**rpmB 50S ribosomal protein L28 in Acinetobacter baumannii**

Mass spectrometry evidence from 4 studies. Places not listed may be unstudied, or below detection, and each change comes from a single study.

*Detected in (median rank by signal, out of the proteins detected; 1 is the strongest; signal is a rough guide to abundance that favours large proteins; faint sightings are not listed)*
cultured cells [rank 400 of 1800 (3 studies, 75 to 490)]

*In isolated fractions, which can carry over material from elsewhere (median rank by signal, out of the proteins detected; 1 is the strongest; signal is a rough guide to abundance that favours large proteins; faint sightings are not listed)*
cultured cells, culture medium [rank 200 of 820 (1 study)]

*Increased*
xanthocillin X vs DMSO [Acinetobacter baumannii ATCC 19606 cells]: 1.5x (n=4)
lyophilized vs flash-frozen cell pellets before bead-beating [cultured Acinetobacter baumannii multi-drug resistant environmental strain AB472 cells grown in LB broth]: 5.2x (n=5)